DNA ligase (LIG1) in Bos taurus [A0A3S5ZPU0]

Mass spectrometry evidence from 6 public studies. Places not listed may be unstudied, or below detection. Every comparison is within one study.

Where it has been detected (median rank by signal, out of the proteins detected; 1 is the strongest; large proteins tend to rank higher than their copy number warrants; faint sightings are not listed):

  4-6 cell embryo  rank 31 of 1600 (1 study)
  8-12 cell embryo  rank 33 of 1600 (1 study)
  embryo  rank 37 of 1700 (1 study)
  oocytes  rank 110 of 700 (2 studies, 61 to 160)
  blastocyst  rank 560 of 2200 (2 studies, 150 to 970)
  myoblasts  rank 2700 of 4800 (1 study)

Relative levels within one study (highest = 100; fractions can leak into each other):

  4-6 cell embryo 100, 8-12 cell embryo 100, blastocyst 34

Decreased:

  blastocyst vs 8-12 cell stage [pools of 4 in vivo-developed embryos from Holstein donor cows]: 2× (n=4)
  conventional differentiation medium vs undifferentiated myoblasts in myoblast medium [primary bovine myoblast lines derived from skeletal muscle and expanded in culture]: 2.6× (n=2)